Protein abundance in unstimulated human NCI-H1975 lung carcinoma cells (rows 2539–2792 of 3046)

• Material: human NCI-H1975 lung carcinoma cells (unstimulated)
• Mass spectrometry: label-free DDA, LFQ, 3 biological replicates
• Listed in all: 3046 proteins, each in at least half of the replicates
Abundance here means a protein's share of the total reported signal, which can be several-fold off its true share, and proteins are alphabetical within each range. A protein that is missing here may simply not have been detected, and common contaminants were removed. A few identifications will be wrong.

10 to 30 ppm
symbol	accession	protein
AAMP	Q13685	Angio-associated migratory cell protein
AARSD1	Q9BTE6	Alanyl-tRNA editing protein Aarsd1
ABI1	Q8IZP0	Abl interactor 1
ACOT8	O14734	Acyl-coenzyme A thioesterase 8
ALDH16A1	Q8IZ83	Aldehyde dehydrogenase family 16 member A1
ALG1	Q9BT22	Chitobiosyldiphosphodolichol beta-mannosyltransferase
ALKBH5	Q6P6C2	RNA demethylase ALKBH5
ANKRD13A	Q8IZ07	Ankyrin repeat domain-containing protein 13A
APOBEC3B/APOBEC3A	Q9UH17	DNA dC->dU-editing enzyme APOBEC-3B
ARFIP1	P53367	Arfaptin-1
ARMC1	Q9NVT9	Armadillo repeat-containing protein 1
BCAT2	O15382	Branched-chain-amino-acid aminotransferase, mitochondrial
BCKDHA	P12694	2-oxoisovalerate dehydrogenase subunit alpha, mitochondrial
BRD4	O60885	Bromodomain-containing protein 4
BTAF1	O14981	TATA-binding protein-associated factor 172
C11orf54	Q9H0W9	Ester hydrolase C11orf54
CAMK2G	Q13555	Calcium/calmodulin-dependent protein kinase type II subunit gamma
CCNK	O75909	Cyclin-K
CDK12	Q9NYV4	Cyclin-dependent kinase 12
CDK7	P50613	Cyclin-dependent kinase 7
CDK9	P50750	Cyclin-dependent kinase 9
CFAP20	Q9Y6A4	Cilia- and flagella-associated protein 20
CLASP1	Q7Z460	CLIP-associating protein 1
CLCC1	Q96S66	Chloride channel CLIC-like protein 1
CLPTM1L	Q96KA5	Lipid scramblase CLPTM1L
COIL	P38432	Coilin
DAGLB	Q8NCG7	Diacylglycerol lipase-beta
DCAF7	P61962	DDB1- and CUL4-associated factor 7
DCTN5	Q9BTE1	Dynactin subunit 5
DDI2	Q5TDH0	Protein DDI1 homolog 2
DENND10/DENND10P1	Q8TCE6	DENN domain-containing protein 10
DHFR	P00374	Dihydrofolate reductase
DHRS7B	Q6IAN0	Dehydrogenase/reductase SDR family member 7B
DHX16	O60231	Pre-mRNA-splicing factor ATP-dependent RNA helicase DHX16
DRAP1	Q14919	Dr1-associated corepressor
DUS3L	Q96G46	tRNA-dihydrouridine(47) synthase [NAD(P)(+)]-like
EARS2	Q5JPH6	Nondiscriminating glutamyl-tRNA synthetase EARS2, mitochondrial
EDF1	O60869	Endothelial differentiation-related factor 1
EEA1	Q15075	Early endosome antigen 1
EMC3	Q9P0I2	ER membrane protein complex subunit 3
EMC7	Q9NPA0	Endoplasmic reticulum membrane protein complex subunit 7
EPN1	Q9Y6I3	Epsin-1
ERMP1	Q7Z2K6	Endoplasmic reticulum metallopeptidase 1
ESF1	Q9H501	ESF1 homolog
EXOC3	O60645	Exocyst complex component 3
EXOC6B	Q9Y2D4	Exocyst complex component 6B
EXOSC8	Q96B26	Exosome complex component RRP43
FAF1	Q9UNN5	FAS-associated factor 1
FAM91A1	Q658Y4	Protein FAM91A1
FASTKD5	Q7L8L6	FAST kinase domain-containing protein 5, mitochondrial
FDXR	P22570	NADPH:adrenodoxin oxidoreductase, mitochondrial
FIS1	Q9Y3D6	Mitochondrial fission 1 protein
FNTA	P49354	Protein farnesyltransferase/geranylgeranyltransferase type-1 subunit alpha
GALNT3	Q14435	Polypeptide N-acetylgalactosaminyltransferase 3
GFM2	Q969S9	Ribosome-releasing factor 2, mitochondrial
GHDC	Q8N2G8	GH3 domain-containing protein
GIT1	Q9Y2X7	ARF GTPase-activating protein GIT1
GLYR1	Q49A26	Cytokine-like nuclear factor N-PAC
GOLGA2	Q08379	Golgin subfamily A member 2
GRB10	Q13322	Growth factor receptor-bound protein 10
GTPBP10	A4D1E9	GTP-binding protein 10
GYS1	P13807	Glycogen [starch] synthase, muscle
HBS1L	Q9Y450	HBS1-like protein
HEATR3	Q7Z4Q2	HEAT repeat-containing protein 3
HMGN1	P05114	Non-histone chromosomal protein HMG-14
HTT	P42858	Huntingtin
IAH1	Q2TAA2	Isoamyl acetate-hydrolyzing esterase 1 homolog
KDM3B	Q7LBC6	Lysine-specific demethylase 3B
KIF2A	O00139	Kinesin-like protein KIF2A
L2HGDH	Q9H9P8	L-2-hydroxyglutarate dehydrogenase, mitochondrial
LARP4B	Q92615	La-related protein 4B
LCLAT1	Q6UWP7	Lysocardiolipin acyltransferase 1
LEMD2	Q8NC56	LEM domain-containing protein 2
LRWD1	Q9UFC0	Leucine-rich repeat and WD repeat-containing protein 1
MANF	P55145	Mesencephalic astrocyte-derived neurotrophic factor
MFGE8	Q08431	Lactadherin
MGLL	Q99685	Monoglyceride lipase
MLH1	P40692	DNA mismatch repair protein Mlh1
MLPH	Q9BV36	Melanophilin
MMTAG2	Q9BU76	Multiple myeloma tumor-associated protein 2
MON2	Q7Z3U7	Protein MON2 homolog
MPC2	O95563	Mitochondrial pyruvate carrier 2
MRPL2	Q5T653	Large ribosomal subunit protein uL2m
MRPL38	Q96DV4	Large ribosomal subunit protein mL38
MRPL44	Q9H9J2	Large ribosomal subunit protein mL44
MRPS5	P82675	Small ribosomal subunit protein uS5m
MSI2	Q96DH6	RNA-binding protein Musashi homolog 2
MX1	P20591	Interferon-induced GTP-binding protein Mx1
NACC1	Q96RE7	Nucleus accumbens-associated protein 1
NAPA	P54920	Alpha-soluble NSF attachment protein
NBAS	A2RRP1	NBAS subunit of NRZ tethering complex
NDUFA13	Q9P0J0	NADH dehydrogenase [ubiquinone] 1 alpha subcomplex subunit 13
NECAP2	Q9NVZ3	Adaptin ear-binding coat-associated protein 2
NELFB	Q8WX92	Negative elongation factor B
NFKB1	P19838	Nuclear factor NF-kappa-B p105 subunit
NOC4L	Q9BVI4	Nucleolar complex protein 4 homolog
NOL10	Q9BSC4	Nucleolar protein 10
NPTN	Q9Y639	Neuroplastin
NUBP1	P53384	Cytosolic Fe-S cluster assembly factor NUBP1
NUDT9	Q9BW91	ADP-ribose pyrophosphatase, mitochondrial
PAFAH1B3	Q15102	Platelet-activating factor acetylhydrolase IB subunit alpha1
PAK1	Q13153	Serine/threonine-protein kinase PAK 1
PARVA	Q9NVD7	Alpha-parvin
PEF1	Q9UBV8	Peflin
POGLUT3	Q7Z4H8	Protein O-glucosyltransferase 3
PPHLN1	Q8NEY8	Periphilin-1
PRPF38B	Q5VTL8	Pre-mRNA-splicing factor 38B
PSME3IP1	Q9GZU8	PSME3-interacting protein
PTMS	P20962	Parathymosin
QRICH1	Q2TAL8	Transcriptional regulator QRICH1
RAB6B	Q9NRW1	Ras-related protein Rab-6B
RBM15	Q96T37	RNA-binding protein 15
RBM26	Q5T8P6	RNA-binding protein 26
RBM34	P42696	RNA-binding protein 34
RDH13	Q8NBN7	Retinol dehydrogenase 13
RFC1	P35251	Replication factor C subunit 1
RIDA	P52758	2-iminobutanoate/2-iminopropanoate deaminase
RPL22L1	Q6P5R6	Ribosomal protein eL22-like
S100A13	Q99584	Protein S100-A13
S100A16	Q96FQ6	Protein S100-A16
SCYL2	Q6P3W7	SCY1-like protein 2
SDC4	P31431	Syndecan-4
SDF2	Q99470	Stromal cell-derived factor 2
SEC24B	O95487	Protein transport protein Sec24B
SELENOI	Q9C0D9	Ethanolaminephosphotransferase 1
SH2D4A	Q9H788	SH2 domain-containing protein 4A
SLC1A4	P43007	Neutral amino acid transporter A
SMARCA1	P28370	SWI/SNF-related matrix-associated actin-dependent regulator of chromatin subfamily A member 1
SMYD5	Q6GMV2	Protein-lysine N-trimethyltransferase SMYD5
SNX12	Q9UMY4	Sorting nexin-12
SPCS3	P61009	Signal peptidase complex subunit 3
SRPK2	P78362	SRSF protein kinase 2
STX5	Q13190	Syntaxin-5
STXBP1	P61764	Syntaxin-binding protein 1
TBCD	Q9BTW9	Tubulin-specific chaperone D
TERF2IP	Q9NYB0	Telomeric repeat-binding factor 2-interacting protein 1
TFCP2	Q12800	Alpha-globin transcription factor CP2
TMEM263	Q8WUH6	Transmembrane protein 263
TOM1L2	Q6ZVM7	TOM1-like protein 2
TPD52	P55327	Tumor protein D52
TRAFD1	O14545	TRAF-type zinc finger domain-containing protein 1
TRIO	O75962	Triple functional domain protein
TTC27	Q6P3X3	Tetratricopeptide repeat protein 27
VPS18	Q9P253	Vacuolar protein sorting-associated protein 18 homolog
VPS26B	Q4G0F5	Vacuolar protein sorting-associated protein 26B
VPS53	Q5VIR6	Vacuolar protein sorting-associated protein 53 homolog
WDR46	O15213	WD repeat-containing protein 46
YJU2	Q9BW85	Splicing factor YJU2
YTHDC2	Q9H6S0	3'-5' RNA helicase YTHDC2

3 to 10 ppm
gene	accession	protein_name
ABCG2	Q9UNQ0	Broad substrate specificity ATP-binding cassette transporter ABCG2
ACP3	P15309	Prostatic acid phosphatase
AFG2A	Q8NB90	ATPase family gene 2 protein homolog A
AKR1B10	O60218	Aldo-keto reductase family 1 member B10
ANKRD22	Q5VYY1	Ankyrin repeat domain-containing protein 22
APOBEC3C	Q9NRW3	DNA dC->dU-editing enzyme APOBEC-3C
ARHGEF7	Q14155	Rho guanine nucleotide exchange factor 7
ARIH2	O95376	E3 ubiquitin-protein ligase ARIH2
ARMC10	Q8N2F6	Armadillo repeat-containing protein 10
ARMT1	Q9H993	Damage-control phosphatase ARMT1
BUD31	P41223	Protein BUD31 homolog
C11orf98	E9PRG8	Uncharacterized protein C11orf98
CASP4	P49662	Caspase-4
CENPV	Q7Z7K6	Centromere protein V
CHD1L	Q86WJ1	Chromodomain-helicase-DNA-binding protein 1-like
CHP1	Q99653	Calcineurin B homologous protein 1
COX15	Q7KZN9	Heme A synthase COX15
CSK	P41240	Tyrosine-protein kinase CSK
CYB5R1	Q9UHQ9	NADH-cytochrome b5 reductase 1
CYBC1	Q9BQA9	Cytochrome b-245 chaperone 1
DNAJB12	Q9NXW2	DnaJ homolog subfamily B member 12
DNAJC5	Q9H3Z4	DnaJ homolog subfamily C member 5
ERCC6L	Q2NKX8	DNA excision repair protein ERCC-6-like
EXOC7	Q9UPT5	Exocyst complex component 7
EXOSC5	Q9NQT4	Exosome complex component RRP46
FN1	P02751	Fibronectin
GAK	O14976	Cyclin-G-associated kinase
GTPBP1	O00178	GTP-binding protein 1
GTPBP6	O43824	Putative GTP-binding protein 6
H2AC1/H2AX	Q96QV6	Histone H2A type 1-A
HAX1	O00165	HCLS1-associated protein X-1
IRF2BP2	Q7Z5L9	Interferon regulatory factor 2-binding protein 2
KRR1	Q13601	KRR1 small subunit processome component homolog
LMF2	Q9BU23	Lipase maturation factor 2
LSM3	P62310	U6 snRNA-associated Sm-like protein LSm3
LTN1	O94822	E3 ubiquitin-protein ligase listerin
MAPK9/MAPK10	P45984	Mitogen-activated protein kinase 9
MCAT	Q8IVS2	Malonyl-CoA-acyl carrier protein transacylase, mitochondrial
MED4	Q9NPJ6	Mediator of RNA polymerase II transcription subunit 4
MRPL1	Q9BYD6	Large ribosomal subunit protein uL1m
MSTO1	Q9BUK6	Protein misato homolog 1
MTIF2	P46199	Translation initiation factor IF-2, mitochondrial
MTR	Q99707	Methionine synthase
NAA35	Q5VZE5	N-alpha-acetyltransferase 35, NatC auxiliary subunit
NAT14	Q8WUY8	Probable N-acetyltransferase 14
NEDD4	P46934	E3 ubiquitin-protein ligase NEDD4
NELFA	Q9H3P2	Negative elongation factor A
NOP9	Q86U38	Nucleolar protein 9
NSUN5	Q96P11	28S rRNA (cytosine-C(5))-methyltransferase
NUDCD1	Q96RS6	NudC domain-containing protein 1
OASL	Q15646	2'-5'-oligoadenylate synthase-like protein
ODR4	Q5SWX8	Protein odr-4 homolog
OS9	Q13438	Protein OS-9
PAIP1	Q9H074	Polyadenylate-binding protein-interacting protein 1
PARP14	Q460N5	Protein mono-ADP-ribosyltransferase PARP14
PCBD1	P61457	Pterin-4-alpha-carbinolamine dehydratase
PCID2	Q5JVF3	PCI domain-containing protein 2
PDE6D	O43924	Retinal rod rhodopsin-sensitive cGMP 3',5'-cyclic phosphodiesterase subunit delta
PHLDB2	Q86SQ0	Pleckstrin homology-like domain family B member 2
PIK3C3	Q8NEB9	Phosphatidylinositol 3-kinase catalytic subunit type 3
PITHD1	Q9GZP4	PITH domain-containing protein 1
PLSCR1	O15162	Phospholipid scramblase 1
PNO1	Q9NRX1	RNA-binding protein PNO1
POLD1	P28340	DNA polymerase delta catalytic subunit
POLDIP3	Q9BY77	Polymerase delta-interacting protein 3
PRMT3	O60678	Protein arginine N-methyltransferase 3
PRRC2A	P48634	Protein PRRC2A
RELCH	Q9P260	RAB11-binding protein RELCH
RETSAT	Q6NUM9	All-trans-retinol 13,14-reductase
RMDN1	Q96DB5	Regulator of microtubule dynamics protein 1
RPAP3	Q9H6T3	RNA polymerase II-associated protein 3
RSRC2	Q7L4I2	Arginine/serine-rich coiled-coil protein 2
SCRN2	Q96FV2	Secernin-2
SF3B6	Q9Y3B4	Splicing factor 3B subunit 6
SGPP1	Q9BX95	Sphingosine-1-phosphate phosphatase 1
SHTN1	A0MZ66	Shootin-1
SLAIN2	Q9P270	SLAIN motif-containing protein 2
SLC35B2	Q8TB61	Adenosine 3'-phospho 5'-phosphosulfate transporter 1
SLC4A7	Q9Y6M7	Sodium bicarbonate cotransporter 3
SMAD2	Q15796	Mothers against decapentaplegic homolog 2
SMARCAD1	Q9H4L7	SWI/SNF-related matrix-associated actin-dependent regulator of chromatin subfamily A containing DEAD/H box 1
SMCHD1	A6NHR9	Structural maintenance of chromosomes flexible hinge domain-containing protein 1
SNX17	Q15036	Sorting nexin-17
SNX18	Q96RF0	Sorting nexin-18
SNX9	Q9Y5X1	Sorting nexin-9
SP1	P08047	Transcription factor Sp1
STAM2	O75886	Signal transducing adapter molecule 2
STAT2	P52630	Signal transducer and activator of transcription 2
STK4	Q13043	Serine/threonine-protein kinase 4
TASOR	Q9UK61	Protein TASOR
TJP3	O95049	Tight junction protein ZO-3
TK1	P04183	Thymidine kinase, cytosolic
TMEM97	Q5BJF2	Sigma intracellular receptor 2
TRIM2	Q9C040	Tripartite motif-containing protein 2
UPF3B	Q9BZI7	Regulator of nonsense transcripts 3B
USP4	Q13107	Ubiquitin carboxyl-terminal hydrolase 4
VIRMA	Q69YN4	Protein virilizer homolog
VPS33A	Q96AX1	Vacuolar protein sorting-associated protein 33A
VPS33B	Q9H267	Vacuolar protein sorting-associated protein 33B
WASHC3	Q9Y3C0	WASH complex subunit 3
WDHD1	O75717	WD repeat and HMG-box DNA-binding protein 1
WDR6	Q9NNW5	tRNA (34-2'-O)-methyltransferase regulator WDR6
WDR70	Q9NW82	WD repeat-containing protein 70
YES1	P07947	Tyrosine-protein kinase Yes
ZFYVE16	Q7Z3T8	Zinc finger FYVE domain-containing protein 16